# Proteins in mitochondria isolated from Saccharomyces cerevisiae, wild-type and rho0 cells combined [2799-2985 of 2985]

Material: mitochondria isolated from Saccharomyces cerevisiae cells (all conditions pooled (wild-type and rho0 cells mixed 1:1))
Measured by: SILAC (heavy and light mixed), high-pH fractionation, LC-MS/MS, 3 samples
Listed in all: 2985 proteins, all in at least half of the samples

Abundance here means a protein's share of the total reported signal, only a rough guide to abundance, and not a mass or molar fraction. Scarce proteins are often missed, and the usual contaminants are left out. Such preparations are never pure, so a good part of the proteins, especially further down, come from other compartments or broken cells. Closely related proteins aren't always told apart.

| Rank | Gene | Accession | Name | Abundance (ppm) |
| --- | --- | --- | --- | --- |
| 2799 | HTB1 | P02293 | Histone H2B.1 | 3.6 |
| 2800 | PDE1 | P22434 | 3',5'-cyclic-nucleotide phosphodiesterase 1 | 3.6 |
| 2801 | SER33 | P40510 | D-3-phosphoglycerate dehydrogenase 2 | 3.6 |
| 2802 | GRX1 | P25373 | Glutaredoxin-1 | 3.6 |
| 2803 | KIN28 | P06242 | Serine/threonine-protein kinase KIN28 | 3.6 |
| 2804 | ARF2 | P19146 | ADP-ribosylation factor 2 | 3.6 |
| 2805 | SMP3 | Q04174 | GPI mannosyltransferase 4 | 3.6 |
| 2806 | APS2 | Q00381 | AP-2 complex subunit sigma | 3.5 |
| 2807 | SRB4 | P32569 | Mediator of RNA polymerase II transcription subunit 17 | 3.5 |
| 2808 | PSE1 | P32337 | Importin subunit beta-3 | 3.5 |
| 2809 | EXO5 | P38289 | Exonuclease V, mitochondrial | 3.5 |
| 2810 | PTC1 | P35182 | Protein phosphatase 2C homolog 1 | 3.5 |
| 2811 | YDR222W | Q04925 | SVF1-like protein YDR222W | 3.5 |
| 2812 | LTE1 | P07866 | Guanine nucleotide exchange factor LTE1 | 3.5 |
| 2813 | GIP3 | Q03016 | GLC7-interacting protein 3 | 3.4 |
| 2814 | ARO3 | P14843 | Phospho-2-dehydro-3-deoxyheptonate aldolase, phenylalanine-inhibited | 3.4 |
| 2815 | KTI12 | P34253 | Protein KTI12 | 3.4 |
| 2816 | UBC13 | P52490 | Ubiquitin-conjugating enzyme E2 13 | 3.3 |
| 2817 | RQC1 | Q05468 | Ribosome quality control complex subunit 1 | 3.3 |
| 2818 | YBR225W | P38321 | Uncharacterized protein YBR225W | 3.3 |
| 2819 | FMP45 | Q07651 | SUR7 family protein FMP45 | 3.3 |
| 2820 | MRX4 | Q12467 | MIOREX complex component 4 | 3.3 |
| 2821 | UAF30 | Q08747 | Upstream activation factor subunit UAF30 | 3.3 |
| 2822 | YNL208W | P40159 | Uncharacterized protein YNL208W | 3.3 |
| 2823 | VPS52 | P39904 | Vacuolar protein sorting-associated protein 52 | 3.3 |
| 2824 | SCD5 | P34758 | Protein SCD5 | 3.3 |
| 2825 | GCD1 | P09032 | Translation initiation factor eIF2B subunit gamma | 3.3 |
| 2826 | YDR514C | Q04408 | Uncharacterized protein YDR514C | 3.3 |
| 2827 | PLB1 | P39105 | Lysophospholipase 1 | 3.3 |
| 2828 | MTC5 | Q03897 | Maintenance of telomere capping protein 5 | 3.3 |
| 2829 | CTK3 | P46963 | CTD kinase subunit gamma | 3.3 |
| 2830 | HDA2 | Q06629 | HDA1 complex subunit 2 | 3.2 |
| 2831 | TAF7 | Q05021 | Transcription initiation factor TFIID subunit 7 | 3.2 |
| 2832 | AEP2 | P22136 | ATPase expression protein 2, mitochondrial | 3.2 |
| 2833 | ART10 | P18634 | Arrestin-related trafficking adapter 10 | 3.2 |
| 2834 | SPC34 | P36131 | DASH complex subunit SPC34 | 3.2 |
| 2835 | PIK1 | P39104 | Phosphatidylinositol 4-kinase PIK1 | 3.2 |
| 2836 | HCH1 | P53834 | Hsp90 co-chaperone HCH1 | 3.1 |
| 2837 | SQT1 | P35184 | Ribosome assembly protein SQT1 | 3.1 |
| 2838 | MNT2 | P53059 | Alpha-1,3-mannosyltransferase MNT2 | 3.1 |
| 2839 | RAD27 | P26793 | Flap endonuclease 1 | 3.1 |
| 2840 | TOD6 | P34219 | Transcriptional regulatory protein TOD6 | 3.1 |
| 2841 | TMA17 | Q12513 | Translation machinery-associated protein 17 | 3.1 |
| 2842 | HOG1 | P32485 | Mitogen-activated protein kinase HOG1 | 3.1 |
| 2843 | AVO1 | Q08236 | Target of rapamycin complex 2 subunit AVO1 | 3.1 |
| 2844 | MEF2 | P39677 | Ribosome-releasing factor 2, mitochondrial | 3.1 |
| 2845 | HAL9 | Q12180 | Halotolerance protein 9 | 3.1 |
| 2846 | CDC27 | P38042 | Anaphase-promoting complex subunit CDC27 | 3.1 |
| 2847 | TAF3 | Q12297 | Transcription initiation factor TFIID subunit 3 | 3 |
| 2848 | APC5 | Q08683 | Anaphase-promoting complex subunit 5 | 3 |
| 2849 | YJR015W | P47090 | Uncharacterized endoplasmic reticulum membrane protein YJR015W | 3 |
| 2850 | PTP1 | P25044 | Tyrosine-protein phosphatase 1 | 3 |
| 2851 | DAL81 | P21657 | Transcriptional activator protein DAL81 | 3 |
| 2852 | SUA5 | P32579 | Threonylcarbamoyl-AMP synthase | 3 |
| 2853 | GLD1 | Q06104 | Golgi/endosome-localized DSC protein 1 | 3 |
| 2854 | CTF18 | P49956 | Chromosome transmission fidelity protein 18 | 3 |
| 2855 | PRP9 | P19736 | Pre-mRNA-splicing factor PRP9 | 2.9 |
| 2856 | SCP1 | Q08873 | Transgelin | 2.9 |
| 2857 | HSH49 | Q99181 | Protein HSH49 | 2.9 |
| 2858 | AEP3 | Q12089 | ATPase expression protein 3 | 2.9 |
| 2859 | SDC1 | Q03323 | COMPASS component SDC1 | 2.9 |
| 2860 | MXR1 | P40029 | Peptide methionine sulfoxide reductase | 2.8 |
| 2861 | SRB8 | P25648 | Mediator of RNA polymerase II transcription subunit 12 | 2.8 |
| 2862 | MET10 | P39692 | Sulfite reductase [NADPH] flavoprotein component | 2.8 |
| 2863 | PKH3 | Q03306 | Serine/threonine-protein kinase PKH3 | 2.8 |
| 2864 | ECM30 | Q06673 | Protein ECM30 | 2.8 |
| 2865 | IRC20 | Q06554 | Uncharacterized ATP-dependent helicase IRC20 | 2.8 |
| 2866 | NSL1 | Q12143 | Kinetochore-associated protein NSL1 | 2.8 |
| 2867 | MMS2 | P53152 | Ubiquitin-conjugating enzyme variant MMS2 | 2.8 |
| 2868 | CTI6 | Q08923 | Histone deacetylase complex subunit CTI6 | 2.7 |
| 2869 | ARI1 | P53111 | NADPH-dependent aldehyde reductase ARI1 | 2.7 |
| 2870 | FIG4 | P42837 | Polyphosphoinositide phosphatase | 2.7 |
| 2871 | INN1 | P53901 | Ingression protein 1 | 2.7 |
| 2872 | BAS1 | P22035 | Myb-like DNA-binding protein BAS1 | 2.7 |
| 2873 | CSA1 | Q06616 | CDC5 pindle pole body anchor protein 1 | 2.7 |
| 2874 | PEX5 | P35056 | Peroxisomal targeting signal receptor | 2.7 |
| 2875 | GTF1 | P53260 | Glutamyl-tRNA(Gln) amidotransferase subunit F, mitochondrial | 2.7 |
| 2876 | RAD16 | P31244 | DNA repair protein RAD16 | 2.7 |
| 2877 | VHT1 | P53241 | Vitamin H transporter | 2.7 |
| 2878 | MIP1 | P15801 | DNA polymerase gamma | 2.7 |
| 2879 | ALY2 | P47029 | Arrestin-related trafficking adapter 3 | 2.6 |
| 2880 | AI2 | P03876 | Putative COX1/OXI3 intron 2 protein | 2.6 |
| 2881 | YMR027W | Q04371 | Damage-control phosphatase YMR027W | 2.6 |
| 2882 | YGP1 | P38616 | Protein YGP1 | 2.6 |
| 2883 | STE13 | P33894 | Dipeptidyl aminopeptidase A | 2.6 |
| 2884 | GIM3 | P53900 | Prefoldin subunit 4 | 2.6 |
| 2885 | HIS7 | P33734 | Imidazole glycerol phosphate synthase hisHF | 2.6 |
| 2886 | DCD1 | P06773 | Deoxycytidylate deaminase | 2.6 |
| 2887 | GPB2 | P39717 | Guanine nucleotide-binding protein subunit beta 2 | 2.6 |
| 2888 | YMR253C | Q04835 | Uncharacterized membrane protein YMR253C | 2.5 |
| 2889 | HCS1 | P34243 | DNA polymerase alpha-associated DNA helicase A | 2.5 |
| 2890 | GRH1 | Q04410 | GRASP65 homolog protein 1 | 2.5 |
| 2891 | NPR2 | P39923 | Nitrogen permease regulator 2 | 2.5 |
| 2892 | SOK2 | P53438 | Protein SOK2 | 2.5 |
| 2893 | DRE2 | P36152 | Fe-S cluster assembly protein DRE2 | 2.5 |
| 2894 | PRP22 | P24384 | Pre-mRNA-splicing factor ATP-dependent RNA helicase PRP22 | 2.5 |
| 2895 | YDR444W | Q04093 | Putative lipase YDR444W | 2.5 |
| 2896 | ORC5 | P50874 | Origin recognition complex subunit 5 | 2.5 |
| 2897 | RPL37B | P51402 | Large ribosomal subunit protein eL37B | 2.4 |
| 2898 | DOS2 | P54858 | Protein DOS2 | 2.4 |
| 2899 | CFT1 | Q06632 | Protein CFT1 | 2.4 |
| 2900 | YHL008C | P38750 | Uncharacterized transporter YHL008C | 2.4 |
| 2901 | CMK2 | P22517 | Calcium/calmodulin-dependent protein kinase II | 2.4 |
| 2902 | DNF3 | Q12674 | Probable phospholipid-transporting ATPase DNF3 | 2.2 |
| 2903 | TY2B-C/TY2B-GR1/TY2B-OR1/… | P25384 | Transposon Ty2-C Gag-Pol polyprotein | 2.2 |
| 2904 | ACF4 | P47129 | Assembly-complementing factor 4 | 2.2 |
| 2905 | CIN8 | P27895 | Kinesin-like protein CIN8 | 2.2 |
| 2906 | MRX8 | Q05473 | MIOREX complex component 8 | 2.2 |
| 2907 | EMP46 | Q12396 | Protein EMP46 | 2.2 |
| 2908 | PDC2 | P32896 | Protein PDC2 | 2.2 |
| 2909 | YCR051W | P25631 | Ankyrin repeat-containing protein YCR051W | 2.2 |
| 2910 | ASK1 | P35734 | DASH complex subunit ASK1 | 2.2 |
| 2911 | ENA1 | P13587 | Sodium/potassium exporting P-type ATPase 1 | 2.1 |
| 2912 | MFM1 | Q02783 | Mitochondrial inner membrane magnesium transporter MFM1 | 2.1 |
| 2913 | YJL049W | P47048 | Uncharacterized protein YJL049W | 2.1 |
| 2914 | VFA1 | P40080 | VPS4-associated protein 1 | 2.1 |
| 2915 | SSF2 | Q12153 | Ribosome biogenesis protein SSF2 | 2.1 |
| 2916 | RPN12 | P32496 | 26S proteasome regulatory subunit RPN12 | 2.1 |
| 2917 | ECM25 | P32525 | Protein ECM25 | 2.1 |
| 2918 | PSY2 | P40164 | Serine/threonine-protein phosphatase 4 regulatory subunit 3 | 2.1 |
| 2919 | CKI1 | P20485 | Choline kinase | 2.1 |
| 2920 | MDM1 | Q01846 | Structural protein MDM1 | 2.1 |
| 2921 | SFI1 | Q12369 | Protein SFI1 | 2 |
| 2922 | PSR1 | Q07800 | Phosphatase PSR1 | 2 |
| 2923 | CMP2 | P14747 | Serine/threonine-protein phosphatase 2B catalytic subunit A2 | 2 |
| 2924 | RCO1 | Q04779 | Transcriptional regulatory protein RCO1 | 2 |
| 2925 | PGS1 | P25578 | CDP-diacylglycerol--glycerol-3-phosphate 3-phosphatidyltransferase | 2 |
| 2926 | YLR278C | Q05854 | Uncharacterized transcriptional regulatory protein YLR278C | 2 |
| 2927 | IRC24 | P40580 | Benzil reductase ((S)-benzoin forming) IRC24 | 2 |
| 2928 | SGM1 | P47166 | Protein SGM1 | 1.9 |
| 2929 | GUF1 | P46943 | Translation factor GUF1, mitochondrial | 1.8 |
| 2930 | ATG9 | Q12142 | Autophagy-related protein 9 | 1.8 |
| 2931 | LDB19 | Q12502 | Protein LDB19 | 1.8 |
| 2932 | BSC6 | Q08280 | Bypass of stop codon protein 6 | 1.8 |
| 2933 | YKL133C | P36066 | Protein MRG3-like | 1.8 |
| 2934 | BIK1 | P11709 | Nuclear fusion protein BIK1 | 1.8 |
| 2935 | DDP1 | Q99321 | Diphosphoinositol polyphosphate phosphohydrolase DDP1 | 1.8 |
| 2936 | CUS1 | Q02554 | Cold sensitive U2 snRNA suppressor 1 | 1.8 |
| 2937 | RDS3 | Q06835 | Pre-mRNA-splicing factor RDS3 | 1.7 |
| 2938 | PET309 | P32522 | Mitochondrial COX1 translation regulator PET309 | 1.7 |
| 2939 | YPL077C | Q02831 | Uncharacterized protein YPL077C | 1.7 |
| 2940 | TRS23 | Q03784 | Trafficking protein particle complex subunit 23 | 1.7 |
| 2941 | TGL3 | P40308 | Triacylglycerol lipase 3 | 1.7 |
| 2942 | MTC2 | P34246 | Maintenance of telomere capping protein 2 | 1.7 |
| 2943 | YSA1 | Q01976 | ADP-ribose pyrophosphatase | 1.7 |
| 2944 | ACF2 | Q12168 | Glucan endo-1,3-beta-D-glucosidase 2 | 1.7 |
| 2945 | GCN2 | P15442 | eIF-2-alpha kinase GCN2 | 1.7 |
| 2946 | SUA7 | P29055 | Transcription initiation factor IIB | 1.7 |
| 2947 | NYV1 | Q12255 | Vacuolar v-SNARE NYV1 | 1.6 |
| 2948 | BOR1 | P53838 | Boron transporter 1 | 1.6 |
| 2949 | PEA2 | P40091 | Protein PEA2 | 1.6 |
| 2950 | CET1 | O13297 | mRNA-capping enzyme subunit beta | 1.6 |
| 2951 | LRG1 | P35688 | Rho-GTPase-activating protein LRG1 | 1.6 |
| 2952 | VIR1 | P53185 | Protein virilizer | 1.6 |
| 2953 | MDM36 | Q06820 | Mitochondrial distribution and morphology protein 36 | 1.6 |
| 2954 | COS4/COS3/COS2/… | P43542 | Protein COS4 | 1.5 |
| 2955 | PAN3 | P36102 | PAN2-PAN3 deadenylation complex subunit PAN3 | 1.5 |
| 2956 | TAH11 | P47112 | Cell division cycle protein CDT1 | 1.5 |
| 2957 | MPE1 | P35728 | Protein MPE1 | 1.5 |
| 2958 | UGA2 | P38067 | Succinate-semialdehyde dehydrogenase [NADP(+)] | 1.4 |
| 2959 | TOF1 | P53840 | Topoisomerase 1-associated factor 1 | 1.4 |
| 2960 | TFG1 | P41895 | Transcription initiation factor IIF subunit alpha | 1.4 |
| 2961 | YLR173W | Q06247 | Putative uncharacterized protein YLR173W | 1.4 |
| 2962 | PUS4 | P48567 | tRNA pseudouridine synthase 4 | 1.4 |
| 2963 | MCM10 | P32354 | Minichromosome maintenance protein 10 | 1.3 |
| 2964 | SIA1 | Q12212 | Protein SIA1 | 1.3 |
| 2965 | ATG13 | Q06628 | Autophagy-related protein 13 | 1.3 |
| 2966 | SET5 | P38890 | Histone-lysine N-methyltransferase SET5 | 1.3 |
| 2967 | MPT5 | P39016 | Suppressor protein MPT5 | 1.3 |
| 2968 | RTG3 | P38165 | Retrograde regulation protein 3 | 1.3 |
| 2969 | BIT61 | P47041 | Target of rapamycin complex 2 subunit BIT61 | 1.3 |
| 2970 | WHI4 | Q07655 | Protein WHI4 | 1.3 |
| 2971 | YMR178W | Q03219 | Uncharacterized protein YMR178W | 1.3 |
| 2972 | GUT1 | P32190 | Glycerol kinase | 1.2 |
| 2973 | MRI1 | Q06489 | Methylthioribose-1-phosphate isomerase | 1.2 |
| 2974 | HBT1 | Q07653 | Protein HBT1 | 1.2 |
| 2975 | GCN3 | P14741 | Translation initiation factor eIF2B subunit alpha | 1.2 |
| 2976 | CDC13 | P32797 | Cell division control protein 13 | 1.2 |
| 2977 | USB1 | Q12208 | U6 snRNA phosphodiesterase 1 | 1.1 |
| 2978 | CRZ1 | P53968 | Transcriptional regulator CRZ1 | 1.1 |
| 2979 | VTH2/VTH1 | P40890 | VPS10 homolog 2 | 1 |
| 2980 | MRX7 | P53869 | MIOREX complex component 7 | 0.93 |
| 2981 | YOR296W | Q08748 | Uncharacterized protein YOR296W | 0.91 |
| 2982 | TGL2 | P54857 | Triacylglycerol lipase 2 | 0.88 |
| 2983 | QDR2 | P40474 | Quinidine resistance protein 2 | 0.87 |
| 2984 | ELF1 | P36053 | Transcription elongation factor 1 | 0.76 |
| 2985 | ATG38 | Q05789 | PtdIns3K complex I subunit atg38 | 0.58 |